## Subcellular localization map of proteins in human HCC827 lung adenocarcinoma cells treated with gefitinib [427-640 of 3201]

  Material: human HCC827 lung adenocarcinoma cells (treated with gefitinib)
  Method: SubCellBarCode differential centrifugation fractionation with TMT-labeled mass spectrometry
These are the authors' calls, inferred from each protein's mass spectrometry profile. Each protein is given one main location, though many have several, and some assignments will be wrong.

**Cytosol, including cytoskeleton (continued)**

| gene | protein | note |
| --- | --- | --- |
| LRRFIP2 | Leucine-rich repeat flightless-interacting protein 2 |  |
| LSM1 | U6 snRNA-associated Sm-like protein LSm1 |  |
| LSM12 | Protein LSM12 |  |
| LTN1 | E3 ubiquitin-protein ligase listerin |  |
| LYPLA1 | Acyl-protein thioesterase 1 |  |
| LYPLAL1 | Lysophospholipase-like protein 1 |  |
| MACF1 | Microtubule-actin cross-linking factor 1, isoforms 6/7 |  |
| MAF1 | Repressor of RNA polymerase III transcription MAF1 homolog |  |
| MAP1B | Microtubule-associated protein 1B |  |
| MAP1S | Microtubule-associated protein 1S |  |
| MAP3K15 | Mitogen-activated protein kinase kinase kinase 15 |  |
| MAP3K5 | Mitogen-activated protein kinase kinase kinase 5 |  |
| MAP3K6 | Mitogen-activated protein kinase kinase kinase 6 |  |
| MAP4 | Microtubule-associated protein 4 |  |
| MAPKAP1 | Target of rapamycin complex 2 subunit MAPKAP1 |  |
| MAST2 | Microtubule-associated serine/threonine-protein kinase 2 |  |
| MAST3 | Microtubule-associated serine/threonine-protein kinase 3 |  |
| MAT2A | S-adenosylmethionine synthase isoform type-2 |  |
| MAT2B | Methionine adenosyltransferase 2 subunit beta |  |
| METAP2 | Methionine aminopeptidase 2 |  |
| METTL1 | tRNA (guanine-N(7)-)-methyltransferase | UniProt gives nucleus |
| METTL21A | Protein N-lysine methyltransferase METTL21A |  |
| METTL25 | Probable methyltransferase-like protein 25 |  |
| MEX3D | RNA-binding protein MEX3D |  |
| MICAL3 | [F-actin]-monooxygenase MICAL3 |  |
| MICALL1 | MICAL-like protein 1 |  |
| MITD1 | MIT domain-containing protein 1 | UniProt gives late endosome membrane and midbody |
| MKNK2 | MAP kinase-interacting serine/threonine-protein kinase 2 |  |
| MMS19 | MMS19 nucleotide excision repair protein homolog |  |
| MND1 | Meiotic nuclear division protein 1 homolog | UniProt gives nucleus |
| MOB4 | MOB-like protein phocein |  |
| MON2 | Protein MON2 homolog | UniProt gives early endosome membrane |
| MPP2 | MAGUK p55 subfamily member 2 |  |
| MPST | 3-mercaptopyruvate sulfurtransferase |  |
| MRPL12 | Large ribosomal subunit protein bL12m | UniProt gives mitochondrion |
| MSRA | Mitochondrial peptide methionine sulfoxide reductase |  |
| MSTO1 | Protein misato homolog 1 |  |
| MTHFS | 5-formyltetrahydrofolate cyclo-ligase |  |
| MTMR12 | Myotubularin-related protein 12 |  |
| MTMR3 | Phosphatidylinositol-3,5-bisphosphate 3-phosphatase MTMR3 |  |
| MTMR6 | Phosphatidylinositol-3,5-bisphosphate 3-phosphatase MTMR6 |  |
| MYCBP | c-Myc-binding protein |  |
| MYH10 | Myosin-10 | UniProt gives cell projection and lamellipodium |
| MYH14 | Myosin-14 |  |
| MYH9 | Myosin-9 |  |
| MYO10 | Unconventional myosin-X |  |
| MYO9A | Unconventional myosin-IXa |  |
| MZT1 | Mitotic-spindle organizing protein 1 |  |
| MZT2B | Mitotic-spindle organizing protein 2B |  |
| NAA10 | N-alpha-acetyltransferase 10 |  |
| NAA15 | N-alpha-acetyltransferase 15, NatA auxiliary subunit |  |
| NAA16 | N-alpha-acetyltransferase 16, NatA auxiliary subunit |  |
| NAA20 | N-alpha-acetyltransferase 20 |  |
| NAA25 | N-alpha-acetyltransferase 25, NatB auxiliary subunit |  |
| NAA50 | N-alpha-acetyltransferase 50 |  |
| NACA | Nascent polypeptide-associated complex subunit alpha |  |
| NAE1 | NEDD8-activating enzyme E1 regulatory subunit | UniProt gives cell membrane |
| NAT9 | Alpha/beta-tubulin-N-acetyltransferase 9 |  |
| NBEA | Neurobeachin |  |
| NBEAL2 | Neurobeachin-like protein 2 | UniProt gives endoplasmic reticulum |
| NCAPG | Condensin complex subunit 3 |  |
| NCKAP1 | Nck-associated protein 1 | UniProt gives cell membrane and cell projection |
| NCOA7 | Nuclear receptor coactivator 7 | UniProt gives nucleus |
| NEDD1 | Protein NEDD1 |  |
| NEDD4L | E3 ubiquitin-protein ligase NEDD4-like |  |
| NEK1 | Serine/threonine-protein kinase Nek1 |  |
| NEK4 | Serine/threonine-protein kinase Nek4 |  |
| NEMF | Ribosome quality control complex subunit NEMF |  |
| NES | Nestin |  |
| NEU1 | Sialidase-1 |  |
| NGLY1 | Peptide-N(4)-(N-acetyl-beta-glucosaminyl)asparagine amidase |  |
| NHSL1 | NHS-like protein 1 |  |
| NISCH | Nischarin |  |
| NKIRAS2 | NF-kappa-B inhibitor-interacting Ras-like protein 2 |  |
| NMT2 | Glycylpeptide N-tetradecanoyltransferase 2 |  |
| NR3C1 | Glucocorticoid receptor |  |
| NRBF2 | Nuclear receptor-binding factor 2 |  |
| NSFL1C | NSFL1 cofactor p47 |  |
| NTPCR | Cancer-related nucleoside-triphosphatase |  |
| NUB1 | NEDD8 ultimate buster 1 | UniProt gives nucleus |
| NUDCD1 | NudC domain-containing protein 1 |  |
| OCRL | Inositol polyphosphate 5-phosphatase OCRL |  |
| OGFOD1 | Prolyl 3-hydroxylase OGFOD1 |  |
| OGFR | Opioid growth factor receptor |  |
| OGT | UDP-N-acetylglucosamine--peptide N-acetylglucosaminyltransferase 110 kDa subunit |  |
| OPLAH | 5-oxoprolinase |  |
| OSCP1 | Protein OSCP1 | UniProt gives basal cell membrane |
| OTUD6B | Deubiquitinase OTUD6B |  |
| OVCA2 | Esterase OVCA2 |  |
| PA2G4 | Proliferation-associated protein 2G4 |  |
| PACS2 | Phosphofurin acidic cluster sorting protein 2 | UniProt gives endoplasmic reticulum and mitochondrion |
| PAIP2 | Polyadenylate-binding protein-interacting protein 2 |  |
| PAK4 | Serine/threonine-protein kinase PAK 4 |  |
| PAPSS1 | Bifunctional 3'-phosphoadenosine 5'-phosphosulfate synthase 1 |  |
| PAPSS2 | Bifunctional 3'-phosphoadenosine 5'-phosphosulfate synthase 2 |  |
| PARD3 | Partitioning defective 3 homolog |  |
| PARD6B | Partitioning defective 6 homolog beta |  |
| PARVB | Beta-parvin |  |
| PATL1 | Protein PAT1 homolog 1 |  |
| PAWR | PRKC apoptosis WT1 regulator protein |  |
| PCMTD1 | Protein-L-isoaspartate O-methyltransferase domain-containing protein 1 |  |
| PDAP1 | 28 kDa heat- and acid-stable phosphoprotein |  |
| PDCD10 | Programmed cell death protein 10 |  |
| PDCD2 | Programmed cell death protein 2 | UniProt gives nucleus |
| PDCL | Phosducin-like protein | UniProt gives cell projection and cilium |
| PDE4DIP | Myomegalin |  |
| PDLIM1 | PDZ and LIM domain protein 1 |  |
| PEAK1 | Inactive tyrosine-protein kinase PEAK1 |  |
| PEX5 | Peroxisomal targeting signal 1 receptor |  |
| PFDN2 | Prefoldin subunit 2 |  |
| PFDN4 | Prefoldin subunit 4 |  |
| PFDN5 | Prefoldin subunit 5 |  |
| PFDN6 | Prefoldin subunit 6 |  |
| PFKFB2 | 6-phosphofructo-2-kinase/fructose-2,6-bisphosphatase 2 |  |
| PFKFB3 | 6-phosphofructo-2-kinase/fructose-2,6-bisphosphatase 3 |  |
| PGBD5 | PiggyBac transposable element-derived protein 5 | UniProt gives nucleus |
| PGPEP1 | Pyroglutamyl-peptidase 1 |  |
| PHACTR2 | Phosphatase and actin regulator 2 | UniProt gives membrane |
| PHACTR4 | Phosphatase and actin regulator 4 |  |
| PHAX | Phosphorylated adapter RNA export protein |  |
| PHGDH | D-3-phosphoglycerate dehydrogenase |  |
| PHKA1 | Phosphorylase b kinase regulatory subunit alpha, skeletal muscle isoform | UniProt gives cell membrane |
| PHKA2 | Phosphorylase b kinase regulatory subunit alpha, liver isoform | UniProt gives cell membrane |
| PHKB | Phosphorylase b kinase regulatory subunit beta | UniProt gives cell membrane |
| PHKG2 | Phosphorylase b kinase gamma catalytic chain, liver/testis isoform |  |
| PHLDA3 | Pleckstrin homology-like domain family A member 3 |  |
| PHLDB2 | Pleckstrin homology-like domain family B member 2 |  |
| PHLPP1 | PH domain leucine-rich repeat-containing protein phosphatase 1 |  |
| PIK3AP1 | Phosphoinositide 3-kinase adapter protein 1 |  |
| PIK3C3 | Phosphatidylinositol 3-kinase catalytic subunit type 3 |  |
| PIK3R3 | Phosphatidylinositol 3-kinase regulatory subunit gamma |  |
| PIN1 | Peptidyl-prolyl cis-trans isomerase NIMA-interacting 1 |  |
| PIP5K1C | Phosphatidylinositol 4-phosphate 5-kinase type-1 gamma |  |
| PITX1 | Pituitary homeobox 1 | UniProt gives nucleus |
| PJA1 | E3 ubiquitin-protein ligase Praja-1 |  |
| PLCB1 | 1-phosphatidylinositol 4,5-bisphosphate phosphodiesterase beta-1 |  |
| PLCB3 | 1-phosphatidylinositol 4,5-bisphosphate phosphodiesterase beta-3 |  |
| PLCL2 | Inactive phospholipase C-like protein 2 |  |
| PLEKHG4 | Puratrophin-1 |  |
| PLEKHJ1 | Pleckstrin homology domain-containing family J member 1 |  |
| PLK4 | Serine/threonine-protein kinase PLK4 |  |
| PMVK | Phosphomevalonate kinase |  |
| POC5 | Centrosomal protein POC5 |  |
| POLE4 | DNA polymerase epsilon subunit 4 | UniProt gives nucleus |
| POLR2M | DNA-directed RNA polymerase II subunit GRINL1A, isoforms 4/5 |  |
| POLR3G | DNA-directed RNA polymerase III subunit RPC7 |  |
| POMP | Proteasome maturation protein |  |
| PPFIA1 | Liprin-alpha-1 |  |
| PPFIA3 | Liprin-alpha-3 |  |
| PPFIBP1 | Liprin-beta-1 |  |
| PPID | Peptidyl-prolyl cis-trans isomerase D |  |
| PPIH | Peptidyl-prolyl cis-trans isomerase H |  |
| PPIL1 | Peptidyl-prolyl cis-trans isomerase-like 1 | UniProt gives nucleus |
| PPM1G | Protein phosphatase 1G |  |
| PPP1CA | Serine/threonine-protein phosphatase PP1-alpha catalytic subunit |  |
| PPP1CB | Serine/threonine-protein phosphatase PP1-beta catalytic subunit |  |
| PPP1R12A | Protein phosphatase 1 regulatory subunit 12A |  |
| PPP1R12B | Protein phosphatase 1 regulatory subunit 12B |  |
| PPP1R12C | Protein phosphatase 1 regulatory subunit 12C |  |
| PPP1R21 | Protein phosphatase 1 regulatory subunit 21 | UniProt gives early endosome |
| PPP1R37 | Protein phosphatase 1 regulatory subunit 37 |  |
| PPP2R3C | Serine/threonine-protein phosphatase 2A regulatory subunit B'' subunit gamma |  |
| PPP2R5A | Serine/threonine-protein phosphatase 2A 56 kDa regulatory subunit alpha isoform |  |
| PPP2R5C | Serine/threonine-protein phosphatase 2A 56 kDa regulatory subunit gamma isoform | UniProt gives nucleus and chromosome |
| PPP3CA | Protein phosphatase 3 catalytic subunit alpha |  |
| PRDX2 | Peroxiredoxin-2 |  |
| PRDX5 | Peroxiredoxin-5, mitochondrial |  |
| PREPL | Prolyl endopeptidase-like |  |
| PRKACB | cAMP-dependent protein kinase catalytic subunit beta |  |
| PRKAG1 | 5'-AMP-activated protein kinase subunit gamma-1 |  |
| PRKAG2 | 5'-AMP-activated protein kinase subunit gamma-2 |  |
| PRKAR1A | cAMP-dependent protein kinase type I-alpha regulatory subunit | UniProt gives cell membrane |
| PRKAR1B | cAMP-dependent protein kinase type I-beta regulatory subunit | UniProt gives cell membrane |
| PRKCI | Protein kinase C iota type |  |
| PRMT5 | Protein arginine N-methyltransferase 5 |  |
| PRRC1 | Protein PRRC1 |  |
| PSMA1 | Proteasome subunit alpha type-1 |  |
| PSMA3 | Proteasome subunit alpha type-3 |  |
| PSMA5 | Proteasome subunit alpha type-5 |  |
| PSMA6 | Proteasome subunit alpha type-6 |  |
| PSMA7 | Proteasome subunit alpha type-7 |  |
| PSMB1 | Proteasome subunit beta type-1 |  |
| PSMB2 | Proteasome subunit beta type-2 |  |
| PSMB4 | Proteasome subunit beta type-4 |  |
| PSMB5 | Proteasome subunit beta type-5 |  |
| PSMB6 | Proteasome subunit beta type-6 |  |
| PSMB7 | Proteasome subunit beta type-7 |  |
| PSMC1 | 26S proteasome regulatory subunit 4 |  |
| PSMC2 | 26S proteasome regulatory subunit 7 |  |
| PSMC3 | 26S proteasome regulatory subunit 6A |  |
| PSMC3IP | Homologous-pairing protein 2 homolog | UniProt gives nucleus |
| PSMC4 | 26S proteasome regulatory subunit 6B |  |
| PSMC5 | 26S proteasome regulatory subunit 8 |  |
| PSMC6 | 26S proteasome regulatory subunit 10B |  |
| PSMD1 | 26S proteasome non-ATPase regulatory subunit 1 |  |
| PSMD11 | 26S proteasome non-ATPase regulatory subunit 11 |  |
| PSMD12 | 26S proteasome non-ATPase regulatory subunit 12 |  |
| PSMD13 | 26S proteasome non-ATPase regulatory subunit 13 |  |
| PSMD14 | 26S proteasome non-ATPase regulatory subunit 14 |  |
| PSMD2 | 26S proteasome non-ATPase regulatory subunit 2 |  |
| PSMD3 | 26S proteasome non-ATPase regulatory subunit 3 |  |
| PSMD4 | 26S proteasome non-ATPase regulatory subunit 4 |  |
| PSMD6 | 26S proteasome non-ATPase regulatory subunit 6 |  |
| PSMD7 | 26S proteasome non-ATPase regulatory subunit 7 |  |
| PSMD8 | 26S proteasome non-ATPase regulatory subunit 8 |  |
| PSMG4 | Proteasome assembly chaperone 4 |  |
| PTAR1 | Protein prenyltransferase alpha subunit repeat-containing protein 1 |  |
| PTGES3 | Prostaglandin E synthase 3 |  |
| PTOV1 | Prostate tumor-overexpressed gene 1 protein |  |
| PTP4A2 | Protein tyrosine phosphatase type IVA 2 |  |
| PUS7L | Pseudouridylate synthase PUS7L |  |
| R3HCC1 | R3H and coiled-coil domain-containing protein 1 |  |
| R3HDM1 | R3H domain-containing protein 1 |  |
| RAB3GAP1 | Rab3 GTPase-activating protein catalytic subunit |  |